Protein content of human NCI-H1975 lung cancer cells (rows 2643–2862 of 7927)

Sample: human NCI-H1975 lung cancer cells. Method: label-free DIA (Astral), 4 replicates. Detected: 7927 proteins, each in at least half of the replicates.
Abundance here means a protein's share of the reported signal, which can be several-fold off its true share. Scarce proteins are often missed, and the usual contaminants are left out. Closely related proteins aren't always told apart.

{"Rank": 2643, "Gene": "FIP1L1", "Protein": "Pre-mRNA 3'-end-processing factor FIP1", "Share (ppm)": 40}
{"Rank": 2644, "Gene": "NACC1", "Protein": "Nucleus accumbens-associated protein 1", "Share (ppm)": 40}
{"Rank": 2645, "Gene": "PHIP", "Protein": "PH-interacting protein", "Share (ppm)": 40}
{"Rank": 2646, "Gene": "ASCC3", "Protein": "Activating signal cointegrator 1 complex subunit 3", "Share (ppm)": 40}
{"Rank": 2647, "Gene": "COASY", "Protein": "Bifunctional coenzyme A synthase", "Share (ppm)": 40}
{"Rank": 2648, "Gene": "PELO", "Protein": "Protein pelota homolog", "Share (ppm)": 40}
{"Rank": 2649, "Gene": "TMEM126A", "Protein": "Transmembrane protein 126A", "Share (ppm)": 40}
{"Rank": 2650, "Gene": "MAX", "Protein": "Protein max", "Share (ppm)": 40}
{"Rank": 2651, "Gene": "MAPK3", "Protein": "Mitogen-activated protein kinase 3", "Share (ppm)": 40}
{"Rank": 2652, "Gene": "MPP1", "Protein": "55 kDa erythrocyte membrane protein", "Share (ppm)": 40}
{"Rank": 2653, "Gene": "PPIL4", "Protein": "Peptidyl-prolyl cis-trans isomerase-like 4", "Share (ppm)": 40}
{"Rank": 2654, "Gene": "RACGAP1", "Protein": "Rac GTPase-activating protein 1", "Share (ppm)": 40}
{"Rank": 2655, "Gene": "CHAF1B", "Protein": "Chromatin assembly factor 1 subunit B", "Share (ppm)": 40}
{"Rank": 2656, "Gene": "LUZP1", "Protein": "Leucine zipper protein 1", "Share (ppm)": 40}
{"Rank": 2657, "Gene": "WDR55", "Protein": "WD repeat-containing protein 55", "Share (ppm)": 40}
{"Rank": 2658, "Gene": "TRAPPC2L", "Protein": "Trafficking protein particle complex subunit 2-like protein", "Share (ppm)": 40}
{"Rank": 2659, "Gene": "COPE", "Protein": "Coatomer subunit epsilon", "Share (ppm)": 40}
{"Rank": 2660, "Gene": "IWS1", "Protein": "Protein IWS1 homolog", "Share (ppm)": 40}
{"Rank": 2661, "Gene": "EMC1", "Protein": "ER membrane protein complex subunit 1", "Share (ppm)": 40}
{"Rank": 2662, "Gene": "MAP7D1", "Protein": "MAP7 domain-containing protein 1", "Share (ppm)": 40}
{"Rank": 2663, "Gene": "SCARB1", "Protein": "Scavenger receptor class B member 1", "Share (ppm)": 40}
{"Rank": 2664, "Gene": "COA6", "Protein": "Cytochrome c oxidase assembly factor 6 homolog", "Share (ppm)": 39}
{"Rank": 2665, "Gene": "MFF", "Protein": "Mitochondrial fission factor", "Share (ppm)": 39}
{"Rank": 2666, "Gene": "EMC4", "Protein": "ER membrane protein complex subunit 4", "Share (ppm)": 39}
{"Rank": 2667, "Gene": "GTF2E1", "Protein": "General transcription factor IIE subunit 1", "Share (ppm)": 39}
{"Rank": 2668, "Gene": "STK38", "Protein": "Serine/threonine-protein kinase 38", "Share (ppm)": 39}
{"Rank": 2669, "Gene": "CYB5R1", "Protein": "NADH-cytochrome b5 reductase 1", "Share (ppm)": 39}
{"Rank": 2670, "Gene": "IRF2BP1", "Protein": "Interferon regulatory factor 2-binding protein 1", "Share (ppm)": 39}
{"Rank": 2671, "Gene": "CPPED1", "Protein": "Serine/threonine-protein phosphatase CPPED1", "Share (ppm)": 39}
{"Rank": 2672, "Gene": "SZRD1", "Protein": "SUZ RNA-binding domain-containing", "Share (ppm)": 39}
{"Rank": 2673, "Gene": "SYVN1", "Protein": "E3 ubiquitin-protein ligase synoviolin", "Share (ppm)": 39}
{"Rank": 2674, "Gene": "AAMP", "Protein": "Angio-associated migratory cell protein", "Share (ppm)": 39}
{"Rank": 2675, "Gene": "HS2ST1", "Protein": "Heparan sulfate 2-O-sulfotransferase 1", "Share (ppm)": 39}
{"Rank": 2676, "Gene": "MNAT1", "Protein": "CDK-activating kinase assembly factor MAT1", "Share (ppm)": 39}
{"Rank": 2677, "Gene": "IMP3", "Protein": "U3 small nucleolar ribonucleoprotein protein IMP3", "Share (ppm)": 39}
{"Rank": 2678, "Gene": "RER1", "Protein": "Protein RER1", "Share (ppm)": 39}
{"Rank": 2679, "Gene": "PDCD4", "Protein": "Programmed cell death protein 4", "Share (ppm)": 39}
{"Rank": 2680, "Gene": "ERG28", "Protein": "Ergosterol biosynthetic protein 28 homolog", "Share (ppm)": 39}
{"Rank": 2681, "Gene": "AAR2", "Protein": "Protein AAR2 homolog", "Share (ppm)": 39}
{"Rank": 2682, "Gene": "WDR70", "Protein": "WD repeat-containing protein 70", "Share (ppm)": 39}
{"Rank": 2683, "Gene": "RFC1", "Protein": "Replication factor C subunit 1", "Share (ppm)": 39}
{"Rank": 2684, "Gene": "UBLCP1", "Protein": "Ubiquitin-like domain-containing CTD phosphatase 1", "Share (ppm)": 39}
{"Rank": 2685, "Gene": "CHMP2B", "Protein": "Charged multivesicular body protein 2b", "Share (ppm)": 39}
{"Rank": 2686, "Gene": "EED", "Protein": "Polycomb protein EED", "Share (ppm)": 39}
{"Rank": 2687, "Gene": "BCL10", "Protein": "B-cell lymphoma/leukemia 10", "Share (ppm)": 39}
{"Rank": 2688, "Gene": "ADNP", "Protein": "Activity-dependent neuroprotector homeobox protein", "Share (ppm)": 39}
{"Rank": 2689, "Gene": "PLD3", "Protein": "5'-3' exonuclease PLD3", "Share (ppm)": 39}
{"Rank": 2690, "Gene": "DHX38", "Protein": "Pre-mRNA-splicing factor ATP-dependent RNA helicase PRP16", "Share (ppm)": 39}
{"Rank": 2691, "Gene": "EIF2B4", "Protein": "Translation initiation factor eIF2B subunit delta", "Share (ppm)": 39}
{"Rank": 2692, "Gene": "PNPLA6", "Protein": "Patatin-like phospholipase domain-containing protein 6", "Share (ppm)": 39}
{"Rank": 2693, "Gene": "UBE2T", "Protein": "Ubiquitin-conjugating enzyme E2 T", "Share (ppm)": 39}
{"Rank": 2694, "Gene": "PON2", "Protein": "Serum paraoxonase/arylesterase 2", "Share (ppm)": 39}
{"Rank": 2695, "Gene": "IRF2BPL", "Protein": "Probable E3 ubiquitin-protein ligase IRF2BPL", "Share (ppm)": 39}
{"Rank": 2696, "Gene": "GNAQ", "Protein": "Guanine nucleotide-binding protein G(q) subunit alpha", "Share (ppm)": 39}
{"Rank": 2697, "Gene": "DMAC2", "Protein": "Distal membrane-arm assembly complex protein 2", "Share (ppm)": 39}
{"Rank": 2698, "Gene": "ASCC1", "Protein": "Activating signal cointegrator 1 complex subunit 1", "Share (ppm)": 39}
{"Rank": 2699, "Gene": "POLA2", "Protein": "DNA polymerase alpha subunit B", "Share (ppm)": 39}
{"Rank": 2700, "Gene": "RPIA", "Protein": "Ribose-5-phosphate isomerase", "Share (ppm)": 39}
{"Rank": 2701, "Gene": "DCAF8", "Protein": "DDB1- and CUL4-associated factor 8", "Share (ppm)": 39}
{"Rank": 2702, "Gene": "AARSD1", "Protein": "Alanyl-tRNA editing protein Aarsd1", "Share (ppm)": 39}
{"Rank": 2703, "Gene": "TRMT6", "Protein": "tRNA (adenine(58)-N(1))-methyltransferase non-catalytic subunit TRM6", "Share (ppm)": 39}
{"Rank": 2704, "Gene": "YTHDC2", "Protein": "3'-5' RNA helicase YTHDC2", "Share (ppm)": 39}
{"Rank": 2705, "Gene": "EGLN1", "Protein": "Egl nine homolog 1", "Share (ppm)": 39}
{"Rank": 2706, "Gene": "EXOC3", "Protein": "Exocyst complex component 3", "Share (ppm)": 38}
{"Rank": 2707, "Gene": "CHCHD6", "Protein": "MICOS complex subunit MIC25", "Share (ppm)": 38}
{"Rank": 2708, "Gene": "MTPAP", "Protein": "Poly(A) RNA polymerase, mitochondrial", "Share (ppm)": 38}
{"Rank": 2709, "Gene": "PHLDB2", "Protein": "Pleckstrin homology-like domain family B member 2", "Share (ppm)": 38}
{"Rank": 2710, "Gene": "TMEM87A", "Protein": "Transmembrane protein 87A", "Share (ppm)": 38}
{"Rank": 2711, "Gene": "ATP6AP1", "Protein": "V-type proton ATPase subunit S1", "Share (ppm)": 38}
{"Rank": 2712, "Gene": "DDX24", "Protein": "ATP-dependent RNA helicase DDX24", "Share (ppm)": 38}
{"Rank": 2713, "Gene": "SUGP2", "Protein": "SURP and G-patch domain-containing protein 2", "Share (ppm)": 38}
{"Rank": 2714, "Gene": "MAN2B1", "Protein": "Lysosomal alpha-mannosidase", "Share (ppm)": 38}
{"Rank": 2715, "Gene": "NDUFS4", "Protein": "NADH dehydrogenase [ubiquinone] iron-sulfur protein 4, mitochondrial", "Share (ppm)": 38}
{"Rank": 2716, "Gene": "ATP2C1", "Protein": "Calcium-transporting ATPase type 2C member 1", "Share (ppm)": 38}
{"Rank": 2717, "Gene": "PFDN6", "Protein": "Prefoldin subunit 6", "Share (ppm)": 38}
{"Rank": 2718, "Gene": "CUL2", "Protein": "Cullin-2", "Share (ppm)": 38}
{"Rank": 2719, "Gene": "NR3C1", "Protein": "Glucocorticoid receptor", "Share (ppm)": 38}
{"Rank": 2720, "Gene": "AP3M1", "Protein": "AP-3 complex subunit mu-1", "Share (ppm)": 38}
{"Rank": 2721, "Gene": "PTP4A2", "Protein": "Protein tyrosine phosphatase type IVA 2", "Share (ppm)": 38}
{"Rank": 2722, "Gene": "SUPT5H", "Protein": "Transcription elongation factor SPT5", "Share (ppm)": 38}
{"Rank": 2723, "Gene": "AATF", "Protein": "Protein AATF", "Share (ppm)": 38}
{"Rank": 2724, "Gene": "LIG1", "Protein": "DNA ligase 1", "Share (ppm)": 38}
{"Rank": 2725, "Gene": "EXOC1", "Protein": "Exocyst complex component 1", "Share (ppm)": 38}
{"Rank": 2726, "Gene": "AP1G2", "Protein": "AP-1 complex subunit gamma-like 2", "Share (ppm)": 38}
{"Rank": 2727, "Gene": "IFT27", "Protein": "Intraflagellar transport protein 27 homolog", "Share (ppm)": 38}
{"Rank": 2728, "Gene": "SLC25A22", "Protein": "Mitochondrial glutamate carrier 1", "Share (ppm)": 38}
{"Rank": 2729, "Gene": "CHM", "Protein": "Rab proteins geranylgeranyltransferase component A 1", "Share (ppm)": 38}
{"Rank": 2730, "Gene": "UBE3C", "Protein": "Ubiquitin-protein ligase E3C", "Share (ppm)": 38}
{"Rank": 2731, "Gene": "ARMC10", "Protein": "Armadillo repeat-containing protein 10", "Share (ppm)": 38}
{"Rank": 2732, "Gene": "DCTN4", "Protein": "Dynactin subunit 4", "Share (ppm)": 38}
{"Rank": 2733, "Gene": "RPRD1A", "Protein": "Regulation of nuclear pre-mRNA domain-containing protein 1A", "Share (ppm)": 38}
{"Rank": 2734, "Gene": "HOMER3", "Protein": "Homer protein homolog 3", "Share (ppm)": 38}
{"Rank": 2735, "Gene": "CDK11A/CDK11B", "Protein": "Cyclin-dependent kinase 11A", "Share (ppm)": 38}
{"Rank": 2736, "Gene": "MSRA", "Protein": "Mitochondrial peptide methionine sulfoxide reductase", "Share (ppm)": 38}
{"Rank": 2737, "Gene": "SYPL1", "Protein": "Synaptophysin-like protein 1", "Share (ppm)": 38}
{"Rank": 2738, "Gene": "HACL1", "Protein": "2-hydroxyacyl-CoA lyase 1", "Share (ppm)": 38}
{"Rank": 2739, "Gene": "MIS18A", "Protein": "Protein Mis18-alpha", "Share (ppm)": 38}
{"Rank": 2740, "Gene": "SPRYD4", "Protein": "SPRY domain-containing protein 4", "Share (ppm)": 38}
{"Rank": 2741, "Gene": "NOL10", "Protein": "Nucleolar protein 10", "Share (ppm)": 38}
{"Rank": 2742, "Gene": "PPHLN1", "Protein": "Periphilin-1", "Share (ppm)": 38}
{"Rank": 2743, "Gene": "UBA7", "Protein": "Ubiquitin-like modifier-activating enzyme 7", "Share (ppm)": 38}
{"Rank": 2744, "Gene": "TXNRD2", "Protein": "Thioredoxin reductase 2, mitochondrial", "Share (ppm)": 38}
{"Rank": 2745, "Gene": "PPP1R8", "Protein": "Nuclear inhibitor of protein phosphatase 1", "Share (ppm)": 38}
{"Rank": 2746, "Gene": "PRPSAP2", "Protein": "Phosphoribosyl pyrophosphate synthase-associated protein 2", "Share (ppm)": 38}
{"Rank": 2747, "Gene": "MRPL46", "Protein": "Large ribosomal subunit protein mL46", "Share (ppm)": 38}
{"Rank": 2748, "Gene": "TBC1D5", "Protein": "TBC1 domain family member 5", "Share (ppm)": 38}
{"Rank": 2749, "Gene": "NT5DC1", "Protein": "5'-nucleotidase domain-containing protein 1", "Share (ppm)": 38}
{"Rank": 2750, "Gene": "NGLY1", "Protein": "Peptide-N(4)-(N-acetyl-beta-glucosaminyl)asparagine amidase", "Share (ppm)": 38}
{"Rank": 2751, "Gene": "ADAM10", "Protein": "Disintegrin and metalloproteinase domain-containing protein 10", "Share (ppm)": 38}
{"Rank": 2752, "Gene": "SEH1L", "Protein": "Nucleoporin SEH1", "Share (ppm)": 38}
{"Rank": 2753, "Gene": "CNPY3", "Protein": "Protein canopy homolog 3", "Share (ppm)": 38}
{"Rank": 2754, "Gene": "ATP6V1E1", "Protein": "V-type proton ATPase subunit E 1", "Share (ppm)": 38}
{"Rank": 2755, "Gene": "NPTN", "Protein": "Neuroplastin", "Share (ppm)": 38}
{"Rank": 2756, "Gene": "TIMM17B", "Protein": "Mitochondrial import inner membrane translocase subunit Tim17-B", "Share (ppm)": 38}
{"Rank": 2757, "Gene": "GNL1", "Protein": "Guanine nucleotide-binding protein-like 1", "Share (ppm)": 38}
{"Rank": 2758, "Gene": "PHAX", "Protein": "Phosphorylated adapter RNA export protein", "Share (ppm)": 38}
{"Rank": 2759, "Gene": "PSME4", "Protein": "Proteasome activator complex subunit 4", "Share (ppm)": 38}
{"Rank": 2760, "Gene": "SMARCA4", "Protein": "SWI/SNF-related matrix-associated actin-dependent regulator of chromatin subfamily A member 4", "Share (ppm)": 38}
{"Rank": 2761, "Gene": "SLC25A20", "Protein": "Mitochondrial carnitine/acylcarnitine carrier protein", "Share (ppm)": 38}
{"Rank": 2762, "Gene": "RAB3D", "Protein": "Ras-related protein Rab-3D", "Share (ppm)": 37}
{"Rank": 2763, "Gene": "ADPRS", "Protein": "ADP-ribosylhydrolase ARH3", "Share (ppm)": 37}
{"Rank": 2764, "Gene": "LRRK1", "Protein": "Leucine-rich repeat serine/threonine-protein kinase 1", "Share (ppm)": 37}
{"Rank": 2765, "Gene": "GTPBP10", "Protein": "GTP-binding protein 10", "Share (ppm)": 37}
{"Rank": 2766, "Gene": "DYNLRB1", "Protein": "Dynein light chain roadblock-type 1", "Share (ppm)": 37}
{"Rank": 2767, "Gene": "CLPTM1L", "Protein": "Lipid scramblase CLPTM1L", "Share (ppm)": 37}
{"Rank": 2768, "Gene": "PLAA", "Protein": "Phospholipase A-2-activating protein", "Share (ppm)": 37}
{"Rank": 2769, "Gene": "CHID1", "Protein": "Chitinase domain-containing protein 1", "Share (ppm)": 37}
{"Rank": 2770, "Gene": "COL12A1", "Protein": "Collagen alpha-1(XII) chain", "Share (ppm)": 37}
{"Rank": 2771, "Gene": "ALG1", "Protein": "Chitobiosyldiphosphodolichol beta-mannosyltransferase", "Share (ppm)": 37}
{"Rank": 2772, "Gene": "UTP14A", "Protein": "U3 small nucleolar RNA-associated protein 14 homolog A", "Share (ppm)": 37}
{"Rank": 2773, "Gene": "NPC1", "Protein": "NPC intracellular cholesterol transporter 1", "Share (ppm)": 37}
{"Rank": 2774, "Gene": "DCK", "Protein": "Deoxycytidine kinase", "Share (ppm)": 37}
{"Rank": 2775, "Gene": "WDR44", "Protein": "WD repeat-containing protein 44", "Share (ppm)": 37}
{"Rank": 2776, "Gene": "WNK1", "Protein": "Serine/threonine-protein kinase WNK1", "Share (ppm)": 37}
{"Rank": 2777, "Gene": "CHD1L", "Protein": "Chromodomain-helicase-DNA-binding protein 1-like", "Share (ppm)": 37}
{"Rank": 2778, "Gene": "SUPV3L1", "Protein": "ATP-dependent RNA helicase SUPV3L1, mitochondrial", "Share (ppm)": 37}
{"Rank": 2779, "Gene": "IFIT3", "Protein": "Interferon-induced protein with tetratricopeptide repeats 3", "Share (ppm)": 37}
{"Rank": 2780, "Gene": "RNF40", "Protein": "E3 ubiquitin-protein ligase BRE1B", "Share (ppm)": 37}
{"Rank": 2781, "Gene": "AGL", "Protein": "Glycogen debranching enzyme", "Share (ppm)": 37}
{"Rank": 2782, "Gene": "GTF3C5", "Protein": "General transcription factor 3C polypeptide 5", "Share (ppm)": 37}
{"Rank": 2783, "Gene": "QTRT2", "Protein": "Queuine tRNA-ribosyltransferase accessory subunit 2", "Share (ppm)": 37}
{"Rank": 2784, "Gene": "L2HGDH", "Protein": "L-2-hydroxyglutarate dehydrogenase, mitochondrial", "Share (ppm)": 37}
{"Rank": 2785, "Gene": "ASL", "Protein": "Argininosuccinate lyase", "Share (ppm)": 37}
{"Rank": 2786, "Gene": "MTOR", "Protein": "Serine/threonine-protein kinase mTOR", "Share (ppm)": 37}
{"Rank": 2787, "Gene": "DDX54", "Protein": "ATP-dependent RNA helicase DDX54", "Share (ppm)": 37}
{"Rank": 2788, "Gene": "CDK6", "Protein": "Cyclin-dependent kinase 6", "Share (ppm)": 37}
{"Rank": 2789, "Gene": "SEC14L2", "Protein": "SEC14-like protein 2", "Share (ppm)": 37}
{"Rank": 2790, "Gene": "PUDP", "Protein": "Pseudouridine-5'-phosphatase", "Share (ppm)": 37}
{"Rank": 2791, "Gene": "ANKMY2", "Protein": "Ankyrin repeat and MYND domain-containing protein 2", "Share (ppm)": 37}
{"Rank": 2792, "Gene": "KIF23", "Protein": "Kinesin-like protein KIF23", "Share (ppm)": 37}
{"Rank": 2793, "Gene": "MEAK7", "Protein": "MTOR-associated protein MEAK7", "Share (ppm)": 37}
{"Rank": 2794, "Gene": "ELOVL1", "Protein": "Very long chain fatty acid elongase 1", "Share (ppm)": 37}
{"Rank": 2795, "Gene": "LYRM7", "Protein": "Complex III assembly factor LYRM7", "Share (ppm)": 37}
{"Rank": 2796, "Gene": "IL18", "Protein": "Interleukin-18", "Share (ppm)": 37}
{"Rank": 2797, "Gene": "IFIT2", "Protein": "Interferon-induced protein with tetratricopeptide repeats 2", "Share (ppm)": 37}
{"Rank": 2798, "Gene": "TRUB1", "Protein": "Pseudouridylate synthase TRUB1", "Share (ppm)": 37}
{"Rank": 2799, "Gene": "ATP6V0D1", "Protein": "V-type proton ATPase subunit d 1", "Share (ppm)": 37}
{"Rank": 2800, "Gene": "IRF2BP2", "Protein": "Interferon regulatory factor 2-binding protein 2", "Share (ppm)": 37}
{"Rank": 2801, "Gene": "TIPIN", "Protein": "TIMELESS-interacting protein", "Share (ppm)": 37}
{"Rank": 2802, "Gene": "MAPK14", "Protein": "Mitogen-activated protein kinase 14", "Share (ppm)": 37}
{"Rank": 2803, "Gene": "DYNLT1", "Protein": "Dynein light chain Tctex-type 1", "Share (ppm)": 37}
{"Rank": 2804, "Gene": "DAGLB", "Protein": "Diacylglycerol lipase-beta", "Share (ppm)": 37}
{"Rank": 2805, "Gene": "WDR74", "Protein": "WD repeat-containing protein 74", "Share (ppm)": 37}
{"Rank": 2806, "Gene": "MCCC1", "Protein": "Methylcrotonoyl-CoA carboxylase subunit alpha, mitochondrial", "Share (ppm)": 37}
{"Rank": 2807, "Gene": "TOR1B", "Protein": "Torsin-1B", "Share (ppm)": 37}
{"Rank": 2808, "Gene": "CRAT", "Protein": "Carnitine O-acetyltransferase", "Share (ppm)": 37}
{"Rank": 2809, "Gene": "FAM114A2", "Protein": "Protein FAM114A2", "Share (ppm)": 37}
{"Rank": 2810, "Gene": "FAM32A", "Protein": "Protein FAM32A", "Share (ppm)": 37}
{"Rank": 2811, "Gene": "APOO", "Protein": "MICOS complex subunit MIC26", "Share (ppm)": 36}
{"Rank": 2812, "Gene": "CD55", "Protein": "Complement decay-accelerating factor", "Share (ppm)": 36}
{"Rank": 2813, "Gene": "BACC1", "Protein": "BPTF-associated chromatin complex component 1", "Share (ppm)": 36}
{"Rank": 2814, "Gene": "PPIC", "Protein": "Peptidyl-prolyl cis-trans isomerase C", "Share (ppm)": 36}
{"Rank": 2815, "Gene": "OS9", "Protein": "Protein OS-9", "Share (ppm)": 36}
{"Rank": 2816, "Gene": "ITGAV", "Protein": "Integrin alpha-V", "Share (ppm)": 36}
{"Rank": 2817, "Gene": "MT-ND2", "Protein": "NADH-ubiquinone oxidoreductase chain 2", "Share (ppm)": 36}
{"Rank": 2818, "Gene": "MAK16", "Protein": "Protein MAK16 homolog", "Share (ppm)": 36}
{"Rank": 2819, "Gene": "DPP4", "Protein": "Dipeptidyl peptidase 4", "Share (ppm)": 36}
{"Rank": 2820, "Gene": "MRPS24", "Protein": "Small ribosomal subunit protein uS3m", "Share (ppm)": 36}
{"Rank": 2821, "Gene": "BASP1", "Protein": "Brain acid soluble protein 1", "Share (ppm)": 36}
{"Rank": 2822, "Gene": "ORC3", "Protein": "Origin recognition complex subunit 3", "Share (ppm)": 36}
{"Rank": 2823, "Gene": "CDK7", "Protein": "Cyclin-dependent kinase 7", "Share (ppm)": 36}
{"Rank": 2824, "Gene": "YLPM1", "Protein": "YLP motif-containing protein 1", "Share (ppm)": 36}
{"Rank": 2825, "Gene": "LARP4B", "Protein": "La-related protein 4B", "Share (ppm)": 36}
{"Rank": 2826, "Gene": "LSM14B", "Protein": "Protein LSM14 homolog B", "Share (ppm)": 36}
{"Rank": 2827, "Gene": "ACTR1B", "Protein": "Beta-centractin", "Share (ppm)": 36}
{"Rank": 2828, "Gene": "FNDC3B", "Protein": "Fibronectin type III domain-containing protein 3B", "Share (ppm)": 36}
{"Rank": 2829, "Gene": "ARRB1", "Protein": "Beta-arrestin-1", "Share (ppm)": 36}
{"Rank": 2830, "Gene": "FCF1", "Protein": "rRNA-processing protein FCF1 homolog", "Share (ppm)": 36}
{"Rank": 2831, "Gene": "BCAT2", "Protein": "Branched-chain-amino-acid aminotransferase, mitochondrial", "Share (ppm)": 36}
{"Rank": 2832, "Gene": "SLX9", "Protein": "Ribosome biogenesis protein SLX9 homolog", "Share (ppm)": 36}
{"Rank": 2833, "Gene": "TBCC", "Protein": "Tubulin-specific chaperone C", "Share (ppm)": 36}
{"Rank": 2834, "Gene": "MACO1", "Protein": "Macoilin", "Share (ppm)": 36}
{"Rank": 2835, "Gene": "NUP85", "Protein": "Nuclear pore complex protein Nup85", "Share (ppm)": 36}
{"Rank": 2836, "Gene": "NUDT2", "Protein": "Bis(5'-nucleosyl)-tetraphosphatase [asymmetrical]", "Share (ppm)": 36}
{"Rank": 2837, "Gene": "TUBB2B", "Protein": "Tubulin beta-2B chain", "Share (ppm)": 36}
{"Rank": 2838, "Gene": "NIPBL", "Protein": "Nipped-B-like protein", "Share (ppm)": 36}
{"Rank": 2839, "Gene": "PAF1", "Protein": "RNA polymerase II-associated factor 1 homolog", "Share (ppm)": 36}
{"Rank": 2840, "Gene": "MAN2A1", "Protein": "Alpha-mannosidase 2", "Share (ppm)": 36}
{"Rank": 2841, "Gene": "WDR26", "Protein": "WD repeat-containing protein 26", "Share (ppm)": 36}
{"Rank": 2842, "Gene": "RRP15", "Protein": "RRP15-like protein", "Share (ppm)": 36}
{"Rank": 2843, "Gene": "DNAJC3", "Protein": "DnaJ homolog subfamily C member 3", "Share (ppm)": 36}
{"Rank": 2844, "Gene": "SCAMP1", "Protein": "Secretory carrier-associated membrane protein 1", "Share (ppm)": 36}
{"Rank": 2845, "Gene": "GNA13", "Protein": "Guanine nucleotide-binding protein subunit alpha-13", "Share (ppm)": 36}
{"Rank": 2846, "Gene": "PRIM1", "Protein": "DNA primase small subunit", "Share (ppm)": 36}
{"Rank": 2847, "Gene": "FBXO22", "Protein": "F-box only protein 22", "Share (ppm)": 36}
{"Rank": 2848, "Gene": "PUS1", "Protein": "Pseudouridylate synthase 1 homolog", "Share (ppm)": 36}
{"Rank": 2849, "Gene": "RING1", "Protein": "E3 ubiquitin-protein ligase RING1", "Share (ppm)": 36}
{"Rank": 2850, "Gene": "RETSAT", "Protein": "All-trans-retinol 13,14-reductase", "Share (ppm)": 36}
{"Rank": 2851, "Gene": "DDX23", "Protein": "Probable ATP-dependent RNA helicase DDX23", "Share (ppm)": 36}
{"Rank": 2852, "Gene": "DCTN6", "Protein": "Dynactin subunit 6", "Share (ppm)": 36}
{"Rank": 2853, "Gene": "CNOT3", "Protein": "CCR4-NOT transcription complex subunit 3", "Share (ppm)": 35}
{"Rank": 2854, "Gene": "UBE2R2", "Protein": "Ubiquitin-conjugating enzyme E2 R2", "Share (ppm)": 35}
{"Rank": 2855, "Gene": "EIF2B3", "Protein": "Translation initiation factor eIF2B subunit gamma", "Share (ppm)": 35}
{"Rank": 2856, "Gene": "MPC2", "Protein": "Mitochondrial pyruvate carrier 2", "Share (ppm)": 35}
{"Rank": 2857, "Gene": "EMC8", "Protein": "ER membrane protein complex subunit 8", "Share (ppm)": 35}
{"Rank": 2858, "Gene": "NAA25", "Protein": "N-alpha-acetyltransferase 25, NatB auxiliary subunit", "Share (ppm)": 35}
{"Rank": 2859, "Gene": "PAPOLA", "Protein": "Poly(A) polymerase alpha", "Share (ppm)": 35}
{"Rank": 2860, "Gene": "PEF1", "Protein": "Peflin", "Share (ppm)": 35}
{"Rank": 2861, "Gene": "SERPINB9", "Protein": "Serpin B9", "Share (ppm)": 35}
{"Rank": 2862, "Gene": "DDX51", "Protein": "ATP-dependent RNA helicase DDX51", "Share (ppm)": 35}